## apa-2 – AP-2 complex subunit alpha in Caenorhabditis elegans [Q22601]

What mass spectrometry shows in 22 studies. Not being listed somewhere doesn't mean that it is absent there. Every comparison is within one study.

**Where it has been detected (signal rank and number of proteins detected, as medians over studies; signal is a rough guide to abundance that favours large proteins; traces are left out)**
young adult — #910 of 5200 (2 studies, 710 to 1100)
dauer larva — #850 of 3100 (1 study)
larva — #1000 of 3300 (1 study)
whole animal — #1200 of 4700 (4 studies, 1200 to 2000)
whole organism — #1800 of 4500 (5 studies, 1600 to 3500)
embryo — #1200 of 1900 (1 study)
L4 larva — #1100 of 1700 (1 study)
whole body — #2300 of 5100 (5 studies, 1000 to 3100)

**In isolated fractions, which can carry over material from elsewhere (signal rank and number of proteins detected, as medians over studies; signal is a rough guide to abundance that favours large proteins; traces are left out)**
whole-animal lysate, insoluble fraction — #510 of 2700 (1 study)
whole animal, insoluble fraction — #890 of 3900 (1 study)
whole-animal lysate, soluble fraction — #1100 of 4000 (1 study)

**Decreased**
soluble fraction of lysate from non-synchronized hsp-17 deletion Caenorhabditis elegans heated at 37 °C | added Sip1 vs no added chaperone | 2x (n=4)
whole adult C. elegans worms | day 5 vs day 1 of adulthood, wild type | 1.6x (n=4)

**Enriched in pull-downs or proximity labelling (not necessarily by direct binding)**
GFP-Trap pull-downs from Caenorhabditis elegans | GCN-1 pull-down vs N2 control | 3.7x (n=3)
TurboID proximity-labelling pull-downs from adult Caenorhabditis elegans | TurboID::NPP-14 pull-down vs TurboID::PIE-1 3'UTR control | 4.7x (n=3)